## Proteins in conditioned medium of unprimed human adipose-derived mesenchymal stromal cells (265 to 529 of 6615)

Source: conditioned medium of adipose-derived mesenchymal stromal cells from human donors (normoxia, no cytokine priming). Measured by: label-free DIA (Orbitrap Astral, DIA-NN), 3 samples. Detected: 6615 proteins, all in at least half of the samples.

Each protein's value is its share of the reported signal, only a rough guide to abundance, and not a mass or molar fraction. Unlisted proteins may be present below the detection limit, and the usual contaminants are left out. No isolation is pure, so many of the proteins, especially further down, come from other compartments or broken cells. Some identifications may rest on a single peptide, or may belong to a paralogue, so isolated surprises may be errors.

FBLN5 (Fibulin-5): 0.041%, known location: secreted and extracellular space; PLS3 (Plastin-3): 0.041%, known location: cytoplasm; LAMB2 (Laminin subunit beta-2): 0.041%, known location: secreted and extracellular space; RPSA (Small ribosomal subunit protein uS2): 0.041%, known location: cell membrane and cytoplasm; SCG2 (Secretogranin-2): 0.041%, known location: secreted; RPS16 (Small ribosomal subunit protein uS9): 0.041%, known location: cytoplasm and nucleus; BANF1 (Barrier-to-autointegration factor): 0.041%, known location: nucleus and chromosome; ECI2 (Enoyl-CoA delta isomerase 2): 0.041%, known location: mitochondrion and peroxisome; TP53I3 (Quinone oxidoreductase PIG3): 0.041%; DPYSL2 (Dihydropyrimidinase-related protein 2): 0.04%, known location: cytoplasm and cytosol; APOE (Apolipoprotein E): 0.04%, known location: secreted and extracellular space; MVP (Major vault protein): 0.04%, known location: cytoplasm and nucleus.
CD59 (CD59 glycoprotein): 0.04%, known location: cell membrane and secreted; HSPD1 (60 kDa heat shock protein, mitochondrial): 0.04%, known location: mitochondrion; TFPI2 (Tissue factor pathway inhibitor 2): 0.039%, known location: secreted; AKR1C2 (Aldo-keto reductase family 1 member C2): 0.039%, known location: cytoplasm and cytosol; SNRPB (Small nuclear ribonucleoprotein-associated proteins B and B'): 0.039%, known location: cytoplasm and cytosol; COPB1 (Coatomer subunit beta): 0.039%, known location: cytoplasm and Golgi; PRKDC (DNA-dependent protein kinase catalytic subunit): 0.039%, known location: nucleus and nucleolus; EIF4A1 (Eukaryotic initiation factor 4A-I): 0.039%, known location: cytoplasm and perinuclear region; DSTN (Destrin): 0.039%; RAN (GTP-binding nuclear protein Ran): 0.039%, known location: nucleus and cytoplasm; ARPC3 (Actin-related protein 2/3 complex subunit 3): 0.038%, known location: cytoplasm and cytoskeleton; RPL18 (Large ribosomal subunit protein eL18): 0.038%, known location: cytoplasm and cytosol.
CAP1 (Adenylyl cyclase-associated protein 1): 0.038%, known location: cell membrane; INHBA (Inhibin beta A chain): 0.038%, known location: secreted; YWHAB (14-3-3 protein beta/alpha): 0.038%, known location: cytoplasm and melanosome; ACTR3 (Actin-related protein 3): 0.038%, known location: cytoplasm and cytoskeleton; SOD1 (Superoxide dismutase [Cu-Zn]): 0.037%, known location: cytoplasm and nucleus; ATP5F1A (ATP synthase F(1) complex subunit alpha, mitochondrial): 0.037%, known location: mitochondrion and cell membrane; RACK1 (Small ribosomal subunit protein RACK1): 0.037%, known location: cell membrane and cytoplasm; DYNC1H1 (Cytoplasmic dynein 1 heavy chain 1): 0.037%, known location: cytoplasm and cytoskeleton; GLO1 (Lactoylglutathione lyase): 0.037%; SDF4 (45 kDa calcium-binding protein): 0.036%, known location: Golgi and cytoplasm; RPL17 (Large ribosomal subunit protein uL22): 0.036%, known location: cytoplasm; VAT1 (Synaptic vesicle membrane protein VAT-1 homolog): 0.036%, known location: cytoplasm and mitochondrion.
MT2A (Metallothionein-2): 0.036%; PEBP1 (Phosphatidylethanolamine-binding protein 1): 0.035%, known location: cytoplasm; MFAP5 (Microfibrillar-associated protein 5): 0.035%, known location: secreted and extracellular space; EHD2 (EH domain-containing protein 2): 0.035%, known location: cell membrane and membrane; CD81 (CD81 antigen): 0.035%, known location: cell membrane and basolateral cell membrane; TXNRD1 (Thioredoxin reductase 1, cytoplasmic): 0.035%, known location: cytoplasm and nucleus; RBMX (RNA-binding motif protein, X chromosome): 0.035%, known location: nucleus; ANXA6 (Annexin A6): 0.035%, known location: cytoplasm and melanosome; HSPB1 (Heat shock protein beta-1): 0.034%, known location: cytoplasm and nucleus; TUBB4A (Tubulin beta-4A chain): 0.034%, known location: cytoplasm and cytoskeleton; HMGA1 (High mobility group protein HMG-I/HMG-Y): 0.034%, known location: nucleus and chromosome; RAB10 (Ras-related protein Rab-10): 0.034%, known location: cytoplasmic vesicle membrane and Golgi.
ARPC4 (Actin-related protein 2/3 complex subunit 4): 0.034%, known location: cytoplasm and cytoskeleton; SPON1 (Spondin-1): 0.034%, known location: secreted and extracellular space; PSAT1 (Phosphoserine aminotransferase): 0.034%; PCBP2 (Poly(rC)-binding protein 2): 0.034%, known location: nucleus and cytoplasm; WDR1 (WD repeat-containing protein 1): 0.034%, known location: cytoplasm and cytoskeleton; CD109 (CD109 antigen): 0.033%, known location: cell membrane; AKR1C3 (Aldo-keto reductase family 1 member C3): 0.033%, known location: cytoplasm; TBCA (Tubulin-specific chaperone A): 0.033%, known location: cytoplasm and cytoskeleton; HMCN1 (Hemicentin-1): 0.033%, known location: secreted and extracellular space; ARHGDIA (Rho GDP-dissociation inhibitor 1): 0.033%, known location: cytoplasm; SDHA (Succinate dehydrogenase [ubiquinone] flavoprotein subunit, mitochondrial): 0.033%, known location: mitochondrion; DBI (Acyl-CoA-binding protein): 0.033%, known location: endoplasmic reticulum and Golgi.
RPS3 (Small ribosomal subunit protein uS3): 0.033%, known location: cytoplasm and nucleus; DKK3 (Dickkopf-related protein 3): 0.032%, known location: secreted; ADH5 (Alcohol dehydrogenase class-3): 0.032%, known location: cytoplasm; RPS10 (Small ribosomal subunit protein eS10): 0.032%, known location: cytoplasm and nucleus; SORD (Sorbitol dehydrogenase): 0.032%, known location: mitochondrion and cell projection; GGH (Gamma-glutamyl hydrolase): 0.032%, known location: secreted and extracellular space; KTN1 (Kinectin): 0.032%, known location: endoplasmic reticulum; SFRP2 (Secreted frizzled-related protein 2): 0.032%, known location: secreted; RPS4X (Small ribosomal subunit protein eS4, X isoform): 0.032%, known location: cytoplasm and nucleus; CLIC1 (Chloride intracellular channel protein 1): 0.031%, known location: nucleus and cytoplasm; HNRNPR (Heterogeneous nuclear ribonucleoprotein R): 0.031%, known location: nucleus and microsome; TPM1 (Tropomyosin alpha-1 chain): 0.031%, known location: cytoplasm and cytoskeleton.
HNRNPAB (Heterogeneous nuclear ribonucleoprotein A/B): 0.031%, known location: nucleus and cytoplasm; IMPA1 (Inositol monophosphatase 1): 0.031%, known location: cytoplasm; THY1 (Thy-1 membrane glycoprotein): 0.031%, known location: cell membrane; COL18A1 (Collagen alpha-1(XVIII) chain): 0.031%, known location: secreted and extracellular space; PGD (6-phosphogluconate dehydrogenase, decarboxylating): 0.031%, known location: cytoplasm; RBM3 (RNA-binding protein 3): 0.031%, known location: nucleus and cytoplasm; ARPC2 (Actin-related protein 2/3 complex subunit 2): 0.031%, known location: cytoplasm and cytoskeleton; ACBD3 (Golgi resident protein GCP60): 0.031%, known location: Golgi and mitochondrion; FKBP1A (Peptidyl-prolyl cis-trans isomerase FKBP1A): 0.03%, known location: cytoplasm and cytosol; SEC23A (Protein transport protein Sec23A): 0.03%, known location: cytoplasmic vesicle and copii-coated vesicle membrane; FABP5 (Fatty acid-binding protein 5): 0.03%, known location: cytoplasm and nucleus; TALDO1 (Transaldolase): 0.03%, known location: nucleus and cytoplasm.
RPL3 (Large ribosomal subunit protein uL3): 0.03%, known location: nucleus and nucleolus; OLFML1 (Olfactomedin-like protein 1): 0.03%, known location: secreted; CTSC (Dipeptidyl peptidase 1): 0.03%, known location: lysosome; NPC2 (NPC intracellular cholesterol transporter 2): 0.03%, known location: secreted and endoplasmic reticulum; SEPTIN11 (Septin-11): 0.03%, known location: cytoplasm and cytoskeleton; MTPN (Myotrophin): 0.03%, known location: cytoplasm and nucleus; CAPZA1 (F-actin-capping protein subunit alpha-1): 0.03%, known location: cytoplasm and cytoskeleton; ITGB1 (Integrin beta-1): 0.03%, known location: cell membrane and cell projection; RPL7 (Large ribosomal subunit protein uL30): 0.03%, known location: cytoplasm; ACLY (ATP-citrate synthase): 0.029%, known location: cytoplasm and cytosol; RPS25 (Small ribosomal subunit protein eS25): 0.029%, known location: cytoplasm; RPL27A (Large ribosomal subunit protein uL15): 0.029%, known location: cytoplasm.
LRRC59 (Leucine-rich repeat-containing protein 59): 0.029%, known location: microsome membrane and endoplasmic reticulum; CP (Ceruloplasmin): 0.029%, known location: secreted; CDH11 (Cadherin-11): 0.029%, known location: cell membrane; PSMA5 (Proteasome subunit alpha type-5): 0.029%, known location: cytoplasm and nucleus; PLOD2 (Procollagen-lysine,2-oxoglutarate 5-dioxygenase 2): 0.029%, known location: rough endoplasmic reticulum membrane; DPT (Dermatopontin): 0.029%, known location: secreted and extracellular space; PSMB1 (Proteasome subunit beta type-1): 0.029%, known location: cytoplasm and nucleus; GARS1 (Glycine--tRNA ligase): 0.029%, known location: cytoplasm and cell projection; HMGB1 (High mobility group protein B1): 0.029%, known location: nucleus and chromosome; EFEMP2 (EGF-containing fibulin-like extracellular matrix protein 2): 0.028%, known location: secreted and extracellular space; GANAB (Neutral alpha-glucosidase AB): 0.028%, known location: endoplasmic reticulum and Golgi; UBE2V1 (Ubiquitin-conjugating enzyme E2 variant 1): 0.028%, known location: nucleus.
RPL7A (Large ribosomal subunit protein eL8): 0.028%, known location: cytoplasm; HEXA (Beta-hexosaminidase subunit alpha): 0.028%, known location: lysosome; SUMO3 (Small ubiquitin-related modifier 3): 0.028%, known location: cytoplasm and nucleus; RPS9 (Small ribosomal subunit protein uS4): 0.028%, known location: cytoplasm and nucleus; ARF1 (ADP-ribosylation factor 1): 0.027%, known location: Golgi and synapse; G6PD (Glucose-6-phosphate 1-dehydrogenase): 0.027%, known location: cytoplasm and cytosol; C1QBP (Complement component 1 Q subcomponent-binding protein, mitochondrial): 0.027%, known location: mitochondrion and nucleus; RPL24 (Large ribosomal subunit protein eL24): 0.027%, known location: cytoplasm; PRDX3 (Thioredoxin-dependent peroxide reductase, mitochondrial): 0.027%, known location: mitochondrion and cytoplasm; ABI3BP (Target of Nesh-SH3): 0.027%, known location: secreted; SYNCRIP (Heterogeneous nuclear ribonucleoprotein Q): 0.027%, known location: cytoplasm and microsome; EIF4A3 (Eukaryotic initiation factor 4A-III): 0.027%, known location: nucleus and cytoplasm.
SNRPE (Small nuclear ribonucleoprotein E): 0.027%, known location: cytoplasm and cytosol; MRC2 (C-type mannose receptor 2): 0.027%, known location: membrane; PAM (Peptidyl-glycine alpha-amidating monooxygenase): 0.027%, known location: cytoplasmic vesicle and secretory vesicle membrane; SUB1 (Activated RNA polymerase II transcriptional coactivator p15): 0.027%, known location: nucleus; SLC25A6 (ADP/ATP translocase 3): 0.027%, known location: mitochondrion and membrane; COPE (Coatomer subunit epsilon): 0.027%, known location: cytoplasm and Golgi; NAMPT (Nicotinamide phosphoribosyltransferase): 0.027%, known location: nucleus and cytoplasm; NT5E (5'-nucleotidase): 0.027%, known location: cell membrane; ILF2 (Interleukin enhancer-binding factor 2): 0.027%, known location: nucleus and nucleolus; RPL13 (Large ribosomal subunit protein eL13): 0.026%, known location: cytoplasm; HEXB (Beta-hexosaminidase subunit beta): 0.026%, known location: lysosome and cytoplasmic vesicle; PDIA4 (Protein disulfide-isomerase A4): 0.026%, known location: endoplasmic reticulum and melanosome.
PSMA4 (Proteasome subunit alpha type-4): 0.026%, known location: cytoplasm and nucleus; MFGE8 (Lactadherin): 0.026%, known location: membrane and secreted; RPS2 (Small ribosomal subunit protein uS5): 0.026%, known location: cytoplasm and nucleus; MYL12A (Myosin regulatory light chain 12A): 0.026%; NNMT (Nicotinamide N-methyltransferase): 0.026%, known location: cytoplasm; SNRPD3 (Small nuclear ribonucleoprotein Sm D3): 0.026%, known location: cytoplasm and cytosol; PRG4 (Proteoglycan 4): 0.026%, known location: secreted; ANP32A (Acidic leucine-rich nuclear phosphoprotein 32 family member A): 0.025%, known location: nucleus and cytoplasm; RPS20 (Small ribosomal subunit protein uS10): 0.025%, known location: cytoplasm; COL4A1 (Collagen alpha-1(IV) chain): 0.025%, known location: secreted and extracellular space; MYL9 (Myosin regulatory light polypeptide 9): 0.025%, known location: cytoplasm and cytoskeleton; EPRS1 (Bifunctional glutamate/proline--tRNA ligase): 0.025%, known location: cytoplasm and cytosol.
PABPC1 (Polyadenylate-binding protein 1): 0.025%, known location: cytoplasm and stress granule; RNH1 (Ribonuclease inhibitor): 0.025%, known location: cytoplasm and nucleus; CRLF1 (Cytokine receptor-like factor 1): 0.025%, known location: secreted; KPNB1 (Importin subunit beta-1): 0.025%, known location: cytoplasm and nucleus; UBA1 (Ubiquitin-like modifier-activating enzyme 1): 0.025%, known location: cytoplasm and mitochondrion; NRP1 (Neuropilin-1): 0.025%, known location: secreted and mitochondrion; MAN1A1 (Mannosyl-oligosaccharide 1,2-alpha-mannosidase IA): 0.025%, known location: Golgi; ACTR2 (Actin-related protein 2): 0.025%, known location: cytoplasm and cytoskeleton; TUBB4B (Tubulin beta-4B chain): 0.025%, known location: cytoplasm and cytoskeleton; RPL11 (Large ribosomal subunit protein uL5): 0.025%, known location: nucleus and nucleolus; ABCB6 (ATP-binding cassette sub-family B member 6): 0.025%, known location: cell membrane and mitochondrion; SET (Protein SET): 0.025%, known location: cytoplasm and cytosol.
NUTF2 (Nuclear transport factor 2): 0.025%, known location: cytoplasm and cytosol; SEPTIN7 (Septin-7): 0.025%, known location: cytoplasm and chromosome; LARP1 (La-related protein 1): 0.024%, known location: cytoplasm and cytoplasmic granule; RPL15 (Large ribosomal subunit protein eL15): 0.024%, known location: cytoplasm; MCM4 (DNA replication licensing factor MCM4): 0.024%, seen in 2 of 3, known location: nucleus and chromosome; RPS5 (Small ribosomal subunit protein uS7): 0.024%, known location: cytoplasm and nucleus; CTSK (Cathepsin K): 0.024%, known location: lysosome and secreted; CAVIN1 (Caveolae-associated protein 1): 0.024%, known location: membrane and caveola; AK3 (GTP:AMP phosphotransferase AK3, mitochondrial): 0.024%, known location: mitochondrion; PTMS (Parathymosin): 0.024%; VDAC1 (Non-selective voltage-gated ion channel VDAC1): 0.024%, known location: mitochondrion and cell membrane; GNAS (Guanine nucleotide-binding protein G(s) subunit alpha isoforms XLas): 0.024%, known location: cell membrane and apical cell membrane.
SERPINB1 (Leukocyte elastase inhibitor): 0.024%, known location: secreted and cytoplasm; RBBP7 (Histone-binding protein RBBP7): 0.024%, known location: nucleus; BMP1 (Bone morphogenetic protein 1): 0.024%, known location: Golgi and secreted; MASP1 (Mannan-binding lectin serine protease 1): 0.024%, known location: secreted; ANGPTL2 (Angiopoietin-related protein 2): 0.024%, known location: secreted; TXNDC17 (Thioredoxin domain-containing protein 17): 0.023%, known location: cytoplasm; RPS3A (Small ribosomal subunit protein eS1): 0.023%, known location: cytoplasm and nucleus; RPS18 (Small ribosomal subunit protein uS13): 0.023%, known location: cytoplasm; NBL1 (Neuroblastoma suppressor of tumorigenicity 1): 0.023%, known location: secreted; ADK (Adenosine kinase): 0.023%, known location: nucleus and cytoplasm; RARRES2 (Retinoic acid receptor responder protein 2): 0.023%, known location: secreted; PTPRS (Receptor-type tyrosine-protein phosphatase S): 0.023%, known location: cell membrane and cell projection.
PPFIBP1 (Liprin-beta-1): 0.023%, known location: cytoplasm and cell cortex; PLTP (Phospholipid transfer protein): 0.023%, known location: secreted and nucleus; ARPC1B (Actin-related protein 2/3 complex subunit 1B): 0.023%, known location: cytoplasm and cytoskeleton; SRSF3 (Serine/arginine-rich splicing factor 3): 0.023%, known location: nucleus and cytoplasm; GBE1 (1,4-alpha-glucan-branching enzyme): 0.023%; NACA (Nascent polypeptide-associated complex subunit alpha, muscle-specific form): 0.023%, known location: cytoplasm and nucleus; RAD23B (UV excision repair protein RAD23 homolog B): 0.023%, known location: nucleus and cytoplasm; CTSZ (Cathepsin Z): 0.022%, known location: lysosome; OGN (Mimecan): 0.022%, known location: secreted and extracellular space; RDX (Radixin): 0.022%, known location: cell membrane and cytoplasm; SEPTIN2 (Septin-2): 0.022%, known location: cytoplasm and cytoskeleton; IQGAP1 (Ras GTPase-activating-like protein IQGAP1): 0.022%, known location: cell membrane and nucleus.
PSMA3 (Proteasome subunit alpha type-3): 0.022%, known location: cytoplasm and nucleus; LOXL3 (Lysyl oxidase homolog 3): 0.022%, known location: secreted and extracellular space; PSME1 (Proteasome activator complex subunit 1): 0.022%; CCT3 (T-complex protein 1 subunit gamma): 0.022%, known location: cytoplasm; RPS8 (Small ribosomal subunit protein eS8): 0.022%, known location: cytoplasm and membrane; P3H1 (Prolyl 3-hydroxylase 1): 0.022%, known location: endoplasmic reticulum and secreted; RPL6 (Large ribosomal subunit protein eL6): 0.022%, known location: cytoplasm and cytosol; SERPINB2 (Plasminogen activator inhibitor 2): 0.022%, known location: cytoplasm and secreted; LRPPRC (Leucine-rich PPR motif-containing protein, mitochondrial): 0.021%, known location: mitochondrion and nucleus; DDX39B (Spliceosome RNA helicase DDX39B): 0.021%, known location: nucleus and cytoplasm; PGRMC1 (Membrane-associated progesterone receptor component 1): 0.021%, known location: microsome membrane and smooth endoplasmic reticulum membrane; CSE1L (Exportin-2): 0.021%, known location: cytoplasm and nucleus.
SNRPGP15/SNRPG (Putative small nuclear ribonucleoprotein G-like protein 15): 0.021%, known location: nucleus; RPS23 (Small ribosomal subunit protein uS12): 0.021%, known location: cytoplasm and cytosol; RAB2A (Ras-related protein Rab-2A): 0.021%, known location: endoplasmic reticulum and melanosome; AARS1 (Alanine--tRNA ligase, cytoplasmic): 0.021%, known location: cytoplasm and nucleus; HSPA9 (Stress-70 protein, mitochondrial): 0.021%, known location: mitochondrion and nucleus; HNRNPH3 (Heterogeneous nuclear ribonucleoprotein H3): 0.021%, known location: nucleus; PPP1CB (Serine/threonine-protein phosphatase PP1-beta catalytic subunit): 0.021%, known location: cytoplasm and nucleus; ST13P5 (Putative protein FAM10A5): 0.021%, known location: cytoplasm; PSMB3 (Proteasome subunit beta type-3): 0.021%, known location: cytoplasm and nucleus; FLNB (Filamin-B): 0.021%, known location: cytoplasm and cell cortex; ARF4 (ADP-ribosylation factor 4): 0.021%, known location: Golgi and membrane; AKR1B1 (Aldo-keto reductase family 1 member B1): 0.021%, known location: cytoplasm.
ATP6AP1 (V-type proton ATPase subunit S1): 0.021%, known location: endoplasmic reticulum and cytoplasmic vesicle; TFG (Protein TFG): 0.021%, known location: endoplasmic reticulum; QDPR (Dihydropteridine reductase): 0.021%; PAMR1 (Inactive serine protease PAMR1): 0.02%, known location: secreted; HNRNPU (Heterogeneous nuclear ribonucleoprotein U): 0.02%, known location: nucleus and chromosome; ARPC5 (Actin-related protein 2/3 complex subunit 5): 0.02%, known location: cytoplasm and cytoskeleton; RPL14 (Large ribosomal subunit protein eL14): 0.02%, known location: cytoplasm; SRPX2 (Sushi repeat-containing protein SRPX2): 0.02%, known location: secreted and cytoplasm; PHGDH (D-3-phosphoglycerate dehydrogenase): 0.02%; CCT6A (T-complex protein 1 subunit zeta): 0.02%, known location: cytoplasm; PSMA7 (Proteasome subunit alpha type-7): 0.02%, known location: cytoplasm and nucleus; OMD (Osteomodulin): 0.02%, known location: secreted and extracellular space.
PCNA (Proliferating cell nuclear antigen): 0.02%, known location: nucleus; RPL30 (Large ribosomal subunit protein eL30): 0.02%, known location: cytoplasm; RAP1A (Ras-related protein Rap-1A): 0.02%, known location: cell membrane and cytoplasm; RPS7 (Small ribosomal subunit protein eS7): 0.02%, known location: cytoplasm and cytoskeleton; RPL27 (Large ribosomal subunit protein eL27): 0.02%, known location: cytoplasm and cytosol; PARD3 (Partitioning defective 3 homolog): 0.02%, known location: cytoplasm and endomembrane system; FKBP9 (Peptidyl-prolyl cis-trans isomerase FKBP9): 0.02%, known location: endoplasmic reticulum; ADAM9 (Disintegrin and metalloproteinase domain-containing protein 9): 0.02%, known location: cell membrane and secreted; CANX (Calnexin): 0.02%, known location: endoplasmic reticulum and mitochondrion; NUCB2 (Nucleobindin-2): 0.02%, known location: Golgi and membrane; SND1 (Staphylococcal nuclease domain-containing protein 1): 0.02%, known location: cytoplasm and nucleus; HNRNPM (Heterogeneous nuclear ribonucleoprotein M): 0.02%, known location: nucleus and nucleolus.
LAMA2 (Laminin subunit alpha-2): 0.02%, known location: secreted and extracellular space; SRI (Sorcin): 0.02%, known location: cytoplasm and sarcoplasmic reticulum membrane; DAG1 (Dystroglycan 1): 0.02%, known location: secreted and extracellular space; S100A13 (Protein S100-A13): 0.02%, known location: cytoplasm and secreted; CAPZB (F-actin-capping protein subunit beta): 0.02%, known location: cytoplasm and cytoskeleton; PSME2 (Proteasome activator complex subunit 2): 0.02%; CLIC4 (Chloride intracellular channel protein 4): 0.019%, known location: cytoplasm and cytoskeleton; SLC3A2 (Amino acid transporter heavy chain SLC3A2): 0.019%, known location: apical cell membrane and cell membrane; DDOST (Dolichyl-diphosphooligosaccharide--protein glycosyltransferase 48 kDa subunit): 0.019%, known location: endoplasmic reticulum; PLOD3 (Multifunctional procollagen lysine hydroxylase and glycosyltransferase LH3): 0.019%, known location: rough endoplasmic reticulum and endoplasmic reticulum; MYO1C (Unconventional myosin-Ic): 0.019%, known location: cytoplasm and nucleus; PLGRKT (Plasminogen receptor (KT)): 0.019%, known location: cell membrane.
FAM98B (Protein FAM98B): 0.019%, known location: nucleus and cytoplasm; PGLS (6-phosphogluconolactonase): 0.019%, known location: cytoplasm; OLFML2B (Olfactomedin-like protein 2B): 0.019%, known location: secreted; RPS21 (Small ribosomal subunit protein eS21): 0.019%, known location: cytoplasm and cytosol; BLMH (Bleomycin hydrolase): 0.019%, known location: cytoplasm and cytoplasmic granule; PARVA (Alpha-parvin): 0.019%, known location: cell junction and focal adhesion; ALYREF (THO complex subunit 4): 0.019%, known location: nucleus and cytoplasm; RPL34 (Large ribosomal subunit protein eL34): 0.019%, known location: cytoplasm and cytosol; CLEC3B (Tetranectin): 0.019%, known location: secreted; CRABP2 (Cellular retinoic acid-binding protein 2): 0.019%, known location: cytoplasm and endoplasmic reticulum; HSP90AB2P (Putative heat shock protein HSP 90-beta 2): 0.019%, known location: cytoplasm; RPL35A (Large ribosomal subunit protein eL33): 0.019%, known location: cytoplasm.
MAPRE1 (Microtubule-associated protein RP/EB family member 1): 0.019%, known location: cytoplasm and cytoskeleton.